# Bordetella pertussis Exported protein (BP2534) [Q7VVV2]

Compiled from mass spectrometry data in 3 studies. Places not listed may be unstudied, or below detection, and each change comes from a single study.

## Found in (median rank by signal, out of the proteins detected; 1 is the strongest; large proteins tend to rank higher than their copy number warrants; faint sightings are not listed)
• cultured cells; no. 420 of 1500 (3 studies, 210 to 720)

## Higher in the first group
• 50 mM MgSO4 modulating conditions vs non-modulating conditions, in wild type, in Bordetella pertussis Tohama I cells grown in Stainer-Scholte medium: 1.6-fold (n=5)

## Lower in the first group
• hfq deletion vs wild type, both in iron-replete medium, in Bordetella pertussis Tohama I cultured in Steiner-Scholte medium: 2.2-fold (n=4)
• hfq deletion vs wild type, both in iron-depleted medium, in Bordetella pertussis Tohama I cultured in Steiner-Scholte medium: 1.8-fold (n=4)